## OsJ_29732 Histidine kinase/HSP90-like ATPase domain-containing protein, Oryza sativa [B9G449]

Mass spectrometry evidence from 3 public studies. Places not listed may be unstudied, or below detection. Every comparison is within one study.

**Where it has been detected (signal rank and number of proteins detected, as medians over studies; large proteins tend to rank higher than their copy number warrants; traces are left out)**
  seed: no. 1200 of 6000 (1 study)
  leaf: no. 2000 of 7700 (2 studies, 390 to 3600)

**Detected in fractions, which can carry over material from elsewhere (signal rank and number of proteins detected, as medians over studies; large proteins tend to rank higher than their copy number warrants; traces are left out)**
  mature grain, starch granules: no. 260 of 1200 (1 study)

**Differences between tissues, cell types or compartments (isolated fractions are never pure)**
  seed vs leaf — Oryza sativa — 4-fold higher (n=3)